**Rattus norvegicus Met, Hepatocyte growth factor receptor**

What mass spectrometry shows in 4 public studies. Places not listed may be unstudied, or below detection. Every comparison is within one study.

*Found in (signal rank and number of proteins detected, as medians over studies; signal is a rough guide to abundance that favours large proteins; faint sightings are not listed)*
NR8383 cells  rank 2200 of 6000 (1 study)
INS-1E cells  rank 3800 of 10000 (1 study)
R28 cells  rank 2800 of 4200 (1 study)

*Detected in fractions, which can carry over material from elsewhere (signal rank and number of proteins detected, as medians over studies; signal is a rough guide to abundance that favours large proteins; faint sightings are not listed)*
L6 myoblasts, membranes  rank 1600 of 6200 (1 study)
INS-1E cells, membranes  rank 2300 of 9300 (1 study)
INS-1E cells, nucleus  rank 2800 of 9300 (1 study)

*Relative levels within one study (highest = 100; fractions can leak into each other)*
fractions of INS-1E cells: membranes 100, nucleus 68, whole 45, cytoplasm 21

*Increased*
rat alveolar macrophage NR8383 cells | iE-DAP (24 h) vs untreated | 1.5x (n=4)

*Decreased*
membrane-enriched fraction of rat L6 myoblast cell line differentiated into myotubes | 1 day of differentiation vs undifferentiated myoblasts | 1.4x (n=3)
membrane-enriched fraction of rat L6 myoblast cell line differentiated into myotubes | 3 days of differentiation vs undifferentiated myoblasts | 1.6x (n=3)
membrane-enriched fraction of rat L6 myoblast cell line differentiated into myotubes | 7-day myotubes vs undifferentiated myoblasts | 1.7x (n=3)
rat alveolar macrophage NR8383 cells | iE-DAP with CDX vs iE-DAP alone | 2.3x (n=4)

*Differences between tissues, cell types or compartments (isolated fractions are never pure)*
Rattus norvegicus INS-1E cells | cytoplasm vs total lysate | 2.9x lower (n=3)
Rattus norvegicus INS-1E cells | membrane fraction vs total lysate | 1.6x higher (n=3)